## Opn1mw Medium-wave-sensitive opsin 1 in Mus musculus

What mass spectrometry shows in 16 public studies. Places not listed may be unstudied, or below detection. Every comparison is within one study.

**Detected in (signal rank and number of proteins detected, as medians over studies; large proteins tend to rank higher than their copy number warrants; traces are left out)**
  cone photoreceptors | no. 360 of 1100 (1 study)
  retina | no. 1100 of 4500 (11 studies, middle half 770 to 1500)
  neural retina | no. 1400 of 6200 (2 studies, 1000 to 1900)

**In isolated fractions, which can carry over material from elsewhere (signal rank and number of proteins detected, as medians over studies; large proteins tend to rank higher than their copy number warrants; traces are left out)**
  retina, membranes | no. 250 of 2600 (2 studies, 250 to 260)
  retina photoreceptor segments, photoreceptor segments | no. 290 of 3000 (1 study)

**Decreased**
  Oat knockout vs heterozygous, in retina of Oat mutant mouse line: 3.8x (n=4)

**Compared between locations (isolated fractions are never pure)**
  outer nuclear layer vs photoreceptor segments, in control mice, in Mus musculus: 19x lower (n=6)